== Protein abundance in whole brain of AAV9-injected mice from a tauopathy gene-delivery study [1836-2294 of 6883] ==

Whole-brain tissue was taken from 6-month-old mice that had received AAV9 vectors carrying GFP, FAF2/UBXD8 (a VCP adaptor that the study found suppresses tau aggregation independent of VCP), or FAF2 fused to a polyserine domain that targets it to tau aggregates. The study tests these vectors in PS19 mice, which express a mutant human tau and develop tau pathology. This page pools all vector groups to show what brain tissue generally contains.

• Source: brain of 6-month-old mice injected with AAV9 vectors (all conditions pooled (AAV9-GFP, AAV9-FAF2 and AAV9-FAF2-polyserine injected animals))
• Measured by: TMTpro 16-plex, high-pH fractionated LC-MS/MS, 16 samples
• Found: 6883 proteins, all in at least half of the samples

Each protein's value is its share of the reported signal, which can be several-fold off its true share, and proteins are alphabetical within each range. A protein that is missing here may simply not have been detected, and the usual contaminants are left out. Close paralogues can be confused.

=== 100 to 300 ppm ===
• Aacs, Acetoacetyl-CoA synthetase
• Abcf3, ATP-binding cassette sub-family F member 3
• Abhd6, Monoacylglycerol lipase ABHD6
• Abi2, Abl interactor 2
• Acad8, Isobutyryl-CoA dehydrogenase, mitochondrial
• Acap2, Arf-GAP with coiled-coil, ANK repeat and PH domain-containing protein 2
• Acbd6, Acyl-CoA-binding domain-containing protein 6
• Acsf3, Malonate--CoA ligase ACSF3, mitochondrial
• Acss1, Acetyl-coenzyme A synthetase 2-like, mitochondrial
• Acss2, Acetyl-coenzyme A synthetase, cytoplasmic
• Actr1a, Alpha-centractin
• Adcy2, Adenylate cyclase type 2
• Adgrb3, Adhesion G protein-coupled receptor B3
• Adprh, ADP-ribosylhydrolase ARH1
• Adss2, Adenylosuccinate synthetase isozyme 2
• Agfg2, Arf-GAP domain and FG repeat-containing protein 2
• Agpat4, 1-acyl-sn-glycerol-3-phosphate acyltransferase delta
• Agrn, Agrin
• Akt1, RAC-alpha serine/threonine-protein kinase
• Aldh1b1, Aldehyde dehydrogenase X, mitochondrial
• Aldh3b1, Aldehyde dehydrogenase family 3 member B1
• Als2, Alsin
• Anxa11, Annexin A11
• Ap1m1, AP-1 complex subunit mu-1
• Ap3m2, AP-3 complex subunit mu-2
• Api5, Apoptosis inhibitor 5
• Apoa4, Apolipoprotein A-IV
• Arfgef1, Brefeldin A-inhibited guanine nucleotide-exchange protein 1
• Arhgap23, Rho GTPase-activating protein 23
• Arhgap39, Rho GTPase-activating protein 39
• Arhgef33, Rho guanine nucleotide exchange factor 33
• Arl3, ADP-ribosylation factor-like protein 3
• Arl6ip5, PRA1 family protein 3
• Armc8, Armadillo repeat-containing protein 8
• Armt1, Damage-control phosphatase ARMT1
• Arpc1b, Actin-related protein 2/3 complex subunit 1B
• Aspa, Aspartoacylase
• Astn1, Astrotactin-1
• Atat1, Alpha-tubulin N-acetyltransferase 1
• Atp13a1, Endoplasmic reticulum transmembrane helix translocase
• Atp5f1d, ATP synthase F(1) complex subunit delta, mitochondrial
• Baiap3, BAI1-associated protein 3
• Banf1, Barrier-to-autointegration factor
• Birc6, Dual E2 ubiquitin-conjugating enzyme/E3 ubiquitin-protein ligase BIRC6
• Bltp1, Bridge-like lipid transfer protein family member 1
• Bola2, BolA-like protein 2
• Bpgm, Bisphosphoglycerate mutase
• Btbd8, BTB/POZ domain-containing protein 8
• C1qbp, Complement component 1 Q subcomponent-binding protein, mitochondrial
• C2cd5, C2 domain-containing protein 5
• Ca8, Carbonic anhydrase-related protein
• Cacna1b, Voltage-dependent N-type calcium channel subunit alpha-1B
• Cacnb4, Voltage-dependent L-type calcium channel subunit beta-4
• Camkk1, Calcium/calmodulin-dependent protein kinase kinase 1
• Camsap3, Calmodulin-regulated spectrin-associated protein 3
• Cbx3, Chromobox protein homolog 3
• Ccdc177, Coiled-coil domain-containing protein 177
• Ccdc93, Coiled-coil domain-containing protein 93
• Ccsap, Centriole, cilia and spindle-associated protein
• Cd9, CD9 antigen
• Cdc5l, Cell division cycle 5-like protein
• Cds2, Phosphatidate cytidylyltransferase 2
• Chkb, Choline/ethanolamine kinase
• Chmp3, Charged multivesicular body protein 3
• Chn2, Beta-chimaerin
• Cisd2, CDGSH iron-sulfur domain-containing protein 2
• Cisd3, CDGSH iron-sulfur domain-containing protein 3, mitochondrial
• Ckm, Creatine kinase M-type
• Clcn3, Chloride channel protein
• Clint1, Clathrin interactor 1
• Clstn1, Calsyntenin-1
• Cluh, Clustered mitochondria protein homolog
• Clvs1, Clavesin-1
• Cmtr1, Cap-specific mRNA (nucleoside-2'-O-)-methyltransferase 1
• Cnksr2, Connector enhancer of kinase suppressor of ras 2
• Cnnm2, Metal transporter CNNM2
• Copg2, Coatomer subunit gamma-2
• Cops7a, COP9 signalosome complex subunit 7a
• Coq9, Ubiquinone biosynthesis protein COQ9, mitochondrial
• Coro2a, Coronin-2A
• Cox17, Cytochrome c oxidase copper chaperone
• Cpeb3, Cytoplasmic polyadenylation element-binding protein 3
• Cpm, Carboxypeptidase M
• Creld1, Protein disulfide isomerase Creld1
• Crip2, Cysteine-rich protein 2
• Cst3, Cystatin-C
• Ctnna3, Catenin alpha-3
• Cyb5b, Cytochrome b5 type B
• Cyb5r1, NADH-cytochrome b5 reductase 1
• Cyp46a1, Cholesterol 24-hydroxylase
• Cyria, CYFIP-related Rac1 interactor A
• D430041D05Rik, RIKEN cDNA D430041D05 gene
• Dab2ip, Disabled homolog 2-interacting protein
• Dag1, Dystroglycan 1
• Dcaf7, DDB1- and CUL4-associated factor 7
• Dcps, m7GpppX diphosphatase
• Ddx42, ATP-dependent RNA helicase DDX42
• Dek, Protein DEK
• Dgkg, Diacylglycerol kinase gamma
• Dgkz, Diacylglycerol kinase zeta
• Dhodh, Dihydroorotate dehydrogenase (quinone), mitochondrial
• Dhrs4, Dehydrogenase/reductase SDR family member 4
• Diaph2, Protein diaphanous homolog 2
• Dip2c, Dip2c protein
• Dlgap4, Disks large-associated protein 4
• Dmd, Dystrophin
• Dnajb2, DnaJ homolog subfamily B member 2
• Dnajc8, DnaJ homolog subfamily C member 8
• Dock1, Dedicator of cytokinesis protein 1
• Dock7, Dedicator of cytokinesis protein 7
• Dusp3, Dual specificity protein phosphatase 3
• Dync1i2, Cytoplasmic dynein 1 intermediate chain 2
• E9PYB0
• Eci2, Enoyl-CoA delta isomerase 2
• Ecpas, Proteasome adapter and scaffold protein ECM29
• Eef1b, Elongation factor 1-beta
• Efl1, Elongation factor-like GTPase 1
• Ehbp1, EH domain-binding protein 1
• Ehd4, EH domain-containing protein 4
• Eif1/Eif1b, Eukaryotic translation initiation factor 1
• Eif3d, Eukaryotic translation initiation factor 3 subunit D
• Eif3e, Eukaryotic translation initiation factor 3 subunit E
• Eif3j1/Eif3j2, Eukaryotic translation initiation factor 3 subunit J-A
• Elmo1, Engulfment and cell motility protein 1
• Elp3, Elongator complex protein 3
• Enpp6, Glycerophosphocholine cholinephosphodiesterase ENPP6
• Ephb2, Ephrin type-B receptor 2
• Ephx2, Bifunctional epoxide hydrolase 2
• Eps15, Epidermal growth factor receptor substrate 15
• Eps8, Epidermal growth factor receptor kinase substrate 8
• Erh, Enhancer of rudimentary homolog
• Esyt2, Extended synaptotagmin-2
• Ewsr1, RNA-binding protein EWS
• Fahd2a, Oxaloacetate tautomerase Fahd2a, mitochondrial
• Fam120c, Constitutive coactivator of PPAR-gamma-like protein 2
• Fam136a, Protein FAM136A
• Fbl, rRNA 2'-O-methyltransferase fibrillarin
• Fbxo2, F-box only protein 2
• Fdxr, NADPH:adrenodoxin oxidoreductase, mitochondrial
• Fgg, Fibrinogen gamma chain
• Fkbp8, Peptidyl-prolyl cis-trans isomerase FKBP8
• Flii, Protein flightless-1 homolog
• Fmnl1, Formin-like protein 1
• Fn1, Fibronectin
• Fn3k, Fructosamine-3-kinase
• Fsd1l, FSD1-like protein
• Fyn, Tyrosine-protein kinase Fyn
• Gabarapl1, Gamma-aminobutyric acid receptor-associated protein-like 1
• Gabrb2, Gamma-aminobutyric acid receptor subunit beta-2
• Gba2, Non-lysosomal glucosylceramidase
• Gc, Vitamin D-binding protein
• Gga3, ADP-ribosylation factor-binding protein GGA3
• Ggt7, Glutathione hydrolase 7
• Glyr1, Cytokine-like nuclear factor N-PAC
• Gmds, GDP-mannose 4,6 dehydratase
• Gmppb, Mannose-1-phosphate guanylyltransferase catalytic subunit beta
• Gna11, Guanine nucleotide-binding protein subunit alpha-11
• Gpm6a, Neuronal membrane glycoprotein M6-a
• Grid2, Glutamate receptor ionotropic, delta-2
• Gstk1, Glutathione S-transferase kappa 1
• Gstm7, Glutathione S-transferase Mu 7
• Gstt1, Glutathione S-transferase theta-1
• H1-3, Histone H1.3
• H2bu2/H2bc26, H2B.U histone 2
• Hacd3, Very-long-chain (3R)-3-hydroxyacyl-CoA dehydratase 3
• Heatr5b, HEAT repeat-containing protein 5B
• Hint1, Adenosine 5'-monophosphoramidase HINT1
• Hmgcs1, Hydroxymethylglutaryl-CoA synthase, cytoplasmic
• Hmgn5, High mobility group nucleosome-binding domain-containing protein 5
• Hnrnpab, Heterogeneous nuclear ribonucleoprotein A/B
• Homer2, Homer protein homolog 2
• Hpca, Neuron-specific calcium-binding protein hippocalcin
• Hpx, Hemopexin
• Hsd17b11, Estradiol 17-beta-dehydrogenase 11
• Hspa12b, Heat shock 70 kDa protein 12B
• Htatsf1, 17S U2 SnRNP complex component HTATSF1
• Hycc2, Hyccin 2
• Ica1, Islet cell autoantigen 1
• Ighm, Immunoglobulin heavy constant mu
• Ilk, Scaffold protein ILK
• Ist1, IST1 homolog
• Itgb1, Integrin beta-1
• Itih3, Inter-alpha-trypsin inhibitor heavy chain H3
• Itpa, Inosine triphosphate pyrophosphatase
• Jam3, Junctional adhesion molecule C
• Jmy, Junction-mediating and -regulatory protein
• Katnal1, Katanin p60 ATPase-containing subunit A-like 1
• Kcnip4, Kv channel-interacting protein 4
• Kcnma1, Calcium-activated potassium channel subunit alpha-1
• Kctd12, BTB/POZ domain-containing protein KCTD12
• Kif3a, Kinesin-like protein KIF3A
• Kifap3, Kinesin-associated protein 3
• Kit, Mast/stem cell growth factor receptor Kit
• Kpna6, Importin subunit alpha-7
• Ksr1, Kinase suppressor of Ras 1
• Lcmt1, Leucine carboxyl methyltransferase 1
• Lcp1, Plastin-2
• Limk1, LIM domain kinase 1
• Lims1, LIM and senescent cell antigen-like-containing domain protein 1
• Lrrc40, Leucine-rich repeat-containing protein 40
• Lrrc57, Leucine-rich repeat-containing protein 57
• Lrrfip2, Leucine-rich repeat flightless-interacting protein 2
• Luc7l2, Putative RNA-binding protein Luc7-like 2
• Lzic, Protein LZIC
• M6pr, Cation-dependent mannose-6-phosphate receptor
• Map2k6, Dual specificity mitogen-activated protein kinase kinase 6
• Map7, Ensconsin
• Mark2, Serine/threonine-protein kinase MARK2
• Mast1, Microtubule-associated serine/threonine-protein kinase 1
• Mccc2, Methylcrotonoyl-CoA carboxylase beta chain, mitochondrial
• Mcts1, Malignant T-cell-amplified sequence 1
• Me2, NAD-dependent malic enzyme, mitochondrial
• Micu3, Calcium uptake protein 3, mitochondrial
• Mpp1, 55 kDa erythrocyte membrane protein
• Mrpl11, Large ribosomal subunit protein uL11m
• Mrpl15, Large ribosomal subunit protein uL15m
• Msrb2, Methionine-R-sulfoxide reductase B2, mitochondrial
• Mtfr1l, Mitochondrial fission regulator 1-like
• Mtmr1, Phosphatidylinositol-3-phosphate phosphatase MTMR1
• Mtmr9, Myotubularin-related protein 9
• Mtrex, Exosome RNA helicase MTR4
• Mvp, Major vault protein
• Myo16, Unconventional myosin-XVI
• Naa35, N-alpha-acetyltransferase 35, NatC auxiliary subunit
• Nck1, SH2/SH3 adapter protein Nck1
• Ncln, BOS complex subunit NCLN
• Ndufa3, NADH dehydrogenase [ubiquinone] 1 alpha subcomplex subunit 3
• Ndufb1, NADH dehydrogenase [ubiquinone] 1 beta subcomplex subunit 1
• Ndufb8, NADH dehydrogenase [ubiquinone] 1 beta subcomplex subunit 8, mitochondrial
• Ndufs5, NADH dehydrogenase [ubiquinone] iron-sulfur protein 5
• Nedd4l, E3 ubiquitin-protein ligase NEDD4-like
• Nfs1, Cysteine desulfurase
• Nherf2, Na(+)/H(+) exchange regulatory cofactor NHE-RF2
• Nid2, Nidogen-2
• Nif3l1, NIF3-like protein 1
• Nit1, Deaminated glutathione amidase
• Nlgn3, Neuroligin-3
• Nmt2, Glycylpeptide N-tetradecanoyltransferase 2
• Nolc1, Nucleolar and coiled-body phosphoprotein 1
• Nova2, RNA-binding protein Nova-2
• Nptx1, Neuronal pentraxin-1
• Nqo1, NAD(P)H dehydrogenase [quinone] 1
• Nrdc, Nardilysin
• Numb, Protein numb homolog
• Nup133, Nuclear pore complex protein Nup133
• Nutf2, Nuclear transport factor 2
• Ogfod1, Prolyl 3-hydroxylase OGFOD1
• Osbp, Oxysterol-binding protein 1
• Osbpl6, Oxysterol-binding protein
• Oxsr1, Serine/threonine-protein kinase OSR1
• Pabpc4, Polyadenylate-binding protein
• Pafah1b3, Platelet-activating factor acetylhydrolase IB subunit alpha1
• Pak3, Serine/threonine-protein kinase PAK 3
• Pals1, Protein PALS1
• Parp1, Poly [ADP-ribose] polymerase 1
• Pcdh10, OL-protocadherin isoform
• Pcdh9, Protocadherin 9
• Pck2, Phosphoenolpyruvate carboxykinase [GTP], mitochondrial
• Pcp2, Purkinje cell protein 2
• Pcp4l1, Purkinje cell protein 4-like protein 1
• Pcyox1l, Prenylcysteine oxidase 1-like
• Pdcd5, Programmed cell death protein 5
• Pdcd6, Programmed cell death protein 6
• Pdk2, [Pyruvate dehydrogenase (acetyl-transferring)] kinase isozyme 2, mitochondrial
• Pfdn1, Prefoldin subunit 1
• Pgls, 6-phosphogluconolactonase
• Pgm2, Phosphopentomutase
• Pgrmc2, Membrane-associated progesterone receptor component 2
• Phf5a, PHD finger-like domain-containing protein 5A
• Phldb1, Pleckstrin homology-like domain family B member 1
• Picalm, Phosphatidylinositol-binding clathrin assembly protein
• Pik3c3, Phosphatidylinositol 3-kinase catalytic subunit type 3
• Pik3r1, Phosphatidylinositol 3-kinase regulatory subunit alpha
• Pikfyve, 1-phosphatidylinositol 3-phosphate 5-kinase
• Pitpnb, Phosphatidylinositol transfer protein beta isoform
• Pitpnc1, Cytoplasmic phosphatidylinositol transfer protein 1
• Pitpnm2, Membrane-associated phosphatidylinositol transfer protein 2
• Plcd1, 1-phosphatidylinositol 4,5-bisphosphate phosphodiesterase delta-1
• Pld3, 5'-3' exonuclease PLD3
• Plekha5, Pleckstrin homology domain containing, family A member 5
• Plekha6, Pleckstrin homology domain-containing family A member 6
• Plpbp, Pyridoxal phosphate homeostasis protein
• Plxnc1, Plexin-C1
• Pmm1, Phosphomannomutase 1
• Pmpcb, Mitochondrial-processing peptidase subunit beta
• Pnp, Purine nucleoside phosphorylase
• Polr2a, DNA-directed RNA polymerase II subunit RPB1
• Polr2b, DNA-directed RNA polymerase II subunit RPB2
• Ppm1h, Protein phosphatase 1H
• Ppp6c, Serine/threonine-protein phosphatase 6 catalytic subunit
• Preb, Guanine nucleotide-exchange factor SEC12
• Prkaa1, 5'-AMP-activated protein kinase catalytic subunit alpha-1
• Prmt1, Protein arginine N-methyltransferase 1
• Prodh, Proline dehydrogenase 1, mitochondrial
• Prpf40a, Pre-mRNA-processing factor 40 homolog A
• Prpf6, Pre-mRNA-processing factor 6
• Prpsap1, Phosphoribosyl pyrophosphate synthase-associated protein 1
• Prpsap2, Phosphoribosyl pyrophosphate synthase-associated protein 2
• Prrc2a, Protein PRRC2A
• Prxl2b, Prostamide/prostaglandin F synthase
• Psmb1, Proteasome subunit beta type-1
• Psmb4, Proteasome subunit beta type-4
• Psmd14, 26S proteasome non-ATPase regulatory subunit 14
• Psmd7, 26S proteasome non-ATPase regulatory subunit 7
• Psmd8, 26S proteasome non-ATPase regulatory subunit 8
• Psmd9, 26S proteasome non-ATPase regulatory subunit 9
• Ptpn5, Tyrosine-protein phosphatase non-receptor type 5
• Pycr3, Pyrroline-5-carboxylate reductase 3
• Pygl, Glycogen phosphorylase, liver form
• Rab33a, Ras-related protein Rab-33A
• Rab39b, Ras-related protein Rab-39B
• Rab4a, Ras-related protein Rab-4A
• Rab4b, Ras-related protein Rab-4B
• Rab6b, Ras-related protein Rab-6B
• Rabl6, Rab-like protein 6
• Ralgapa1, Ral GTPase activating protein, alpha subunit 1
• Ralgapb, Ral GTPase-activating protein subunit beta
• Rasal2, RAS protein activator like 2
• Rbbp9, Serine hydrolase RBBP9
• Rbm25, RNA-binding protein 25
• Rbm26, RNA-binding protein 26
• Rbm3, RNA-binding protein 3
• Rbm39, RNA-binding protein 39
• Rbp1, Retinol-binding protein 1
• Rbsn, Rabenosyn-5
• Reep2, Receptor expression-enhancing protein 2
• Rnmt, mRNA cap guanine-N(7) methyltransferase
• RO60, RNA-binding protein Ro60
• Rock1, Rho-associated protein kinase 1
• Rogdi, Protein rogdi homolog
• Rpa1, Replication protein A 70 kDa DNA-binding subunit
• Rpl11, Large ribosomal subunit protein uL5
• Rpl29, Large ribosomal subunit protein eL29
• Rpl34, Large ribosomal subunit protein eL34
• Rpl35, Large ribosomal subunit protein uL29
• Rpl35a, Large ribosomal subunit protein eL33
• Rpl36, Large ribosomal subunit protein eL36
• Rpl38, Large ribosomal subunit protein eL38
• Rpl9, Large ribosomal subunit protein uL6
• Rpn2, Dolichyl-diphosphooligosaccharide--protein glycosyltransferase subunit 2
• Rps12, Small ribosomal subunit protein eS12
• Rps17, Small ribosomal subunit protein eS17
• Rps20, Small ribosomal subunit protein uS10
• Rps24, Small ribosomal subunit protein eS24
• Rps25, Small ribosomal subunit protein eS25
• Rps6ka2, Ribosomal protein S6 kinase alpha-2
• Rptor, Regulatory-associated protein of mTOR
• S2bpcox16, Cytochrome c oxidase assembly protein COX16 homolog, mitochondrial
• Sart3, Spliceosome associated factor 3, U4/U6 recycling protein
• Scfd1, Sec1 family domain-containing protein 1
• Scg3, Secretogranin-3
• Scn1a, Sodium channel protein type 1 subunit alpha
• Scyl2, SCY1-like protein 2
• Sec13, Protein SEC13 homolog
• Sec22b, Vesicle-trafficking protein SEC22b
• Sec23ip, SEC23-interacting protein
• Sec24b, SEC24 homolog B, COPII coat complex component
• Sec63, Translocation protein SEC63 homolog
• Serpinb9, Leukocyte elastase inhibitor
• Set, Protein SET
• Setd7, Histone-lysine N-methyltransferase SETD7
• Sez6l2, Seizure 6-like protein 2
• Sf1, Splicing factor 1
• Sgta, Small glutamine-rich tetratricopeptide repeat-containing protein alpha
• Sh3bgrl3, SH3 domain-binding glutamic acid-rich-like protein 3
• Sh3gl3, Endophilin-A3
• Sh3glb1, Endophilin-B1
• Shmt2, Serine hydroxymethyltransferase, mitochondrial
• Shroom2, Protein Shroom2
• Skic3, Superkiller complex protein 3
• Slc17a6, Vesicular glutamate transporter 2
• Slc25a20, Mitochondrial carnitine/acylcarnitine carrier protein
• Slc25a23, Mitochondrial adenyl nucleotide antiporter SLC25A23
• Slc25a42, Mitochondrial coenzyme A transporter SLC25A42
• Slc27a1, Long-chain fatty acid transport protein 1
• Slc2a3, Solute carrier family 2, facilitated glucose transporter member 3
• Slc30a9, Proton-coupled zinc antiporter SLC30A9, mitochondrial
• Slc44a1, Choline transporter-like protein 1
• Slc44a2, Choline transporter-like protein 2
• Slc6a17, Sodium-dependent neutral amino acid transporter SLC6A17
• Slmap, Sarcolemmal membrane-associated protein
• Sltm, SAFB-like transcription modulator
• Smcr8, Guanine nucleotide exchange protein SMCR8
• Sms, Spermine synthase
• Snrnp40, U5 small nuclear ribonucleoprotein 40 kDa protein
• Snrpa, U1 small nuclear ribonucleoprotein A
• Snta1, Alpha-1-syntrophin
• Snw1, SNW domain-containing protein 1
• Sorcs2, VPS10 domain-containing receptor SorCS2
• Srm, Spermidine synthase
• Srr, Serine racemase
• Ssrp1, FACT complex subunit SSRP1
• Stat3, Signal transducer and activator of transcription 3
• Stat5b/Stat5a, Signal transducer and activator of transcription 5B
• Stk24, Serine/threonine-protein kinase 24
• Stk32c, Serine/threonine-protein kinase 32C
• Strbp, Spermatid perinuclear RNA-binding protein
• Strn3, Striatin-3
• Stub1, E3 ubiquitin-protein ligase CHIP
• Stx4, Syntaxin-4
• Stxbp6, Syntaxin-binding protein 6
• Sugp2, SURP and G-patch domain-containing protein 2
• Syn3, Synapsin-3
• Syt12, Synaptotagmin-12
• Tardbp, TAR DNA-binding protein 43
• Tars3, Threonine--tRNA ligase 2, cytoplasmic
• Tbc1d9b, TBC1 domain family member 9B
• Tbca, Tubulin-specific chaperone A
• Tbcb, Tubulin-folding cofactor B
• Tbcd, Tubulin-specific chaperone D
• Tcea1, Transcription elongation factor A protein 1
• Tgm2, Protein-glutamine gamma-glutamyltransferase 2
• Them4, Acyl-coenzyme A thioesterase THEM4
• Thsd7a, Thrombospondin type-1 domain-containing protein 7A
• Thumpd1, THUMP domain-containing protein 1
• Timm13, Mitochondrial import inner membrane translocase subunit Tim13
• Tmsb10, Thymosin beta-10
• Tmx2, Thioredoxin-related transmembrane protein 2
• Tnpo1, Transportin-1
• Tns1, Tensin-1
• Tollip, Toll-interacting protein
• Tomm40, Mitochondrial import receptor subunit TOM40 homolog
• Tp53bp1, TP53-binding protein 1
• Tpd52l2, Tumor protein D54
• Tpm2, Tropomyosin beta chain
• Trappc4, Trafficking protein particle complex subunit 4
• Trim32, E3 ubiquitin-protein ligase TRIM32
• Trim46, Tripartite motif-containing protein 46
• Tsc22d1, TSC22 domain family protein 1
• Tsfm, Elongation factor Ts, mitochondrial
• Tsg101, Tumor susceptibility gene 101 protein
• Tsnax, Translin-associated protein X
• Ttr, Transthyretin
• Twf2, Twinfilin-2
• Ubap2l, Ubiquitin-associated protein 2-like
• Ubash3b, Ubiquitin-associated and SH3 domain-containing protein B
• Ubqln2, Ubiquilin-2
• Ubr1, E3 ubiquitin-protein ligase UBR1
• Ufd1, Ubiquitin recognition factor in ER-associated degradation protein 1
• Ufl1, E3 UFM1-protein ligase 1
• Upf2, Regulator of nonsense transcripts 2
• Vgf, Neurosecretory protein VGF
• Vipas39, Spermatogenesis-defective protein 39 homolog
• Vps16, Vacuolar protein sorting-associated protein 16 homolog
• Vps26b, Vacuolar protein sorting-associated protein 26B
• Vps33a, Vacuolar protein sorting-associated protein 33A
• Vps35l, VPS35 endosomal protein-sorting factor-like
• Vps41, Vacuolar protein sorting-associated protein 41 homolog
• Vps45, Vacuolar protein sorting-associated protein 45
• Vti1b, Vesicle transport through interaction with t-SNAREs homolog 1B
• Washc2, WASH complex subunit 2
• Washc5, WASH complex subunit 5
• Wdr11, WD repeat-containing protein 11
• Wipf3, WAS/WASL-interacting protein family member 3
• Wipi2, WD repeat domain phosphoinositide-interacting protein 2
• Zfyve1, Zinc finger FYVE domain-containing protein 1
• Znf638, Zinc finger protein 638
• Znfx1, NFX1-type zinc finger-containing protein 1
• Zzef1, Zinc finger ZZ-type and EF-hand domain-containing protein 1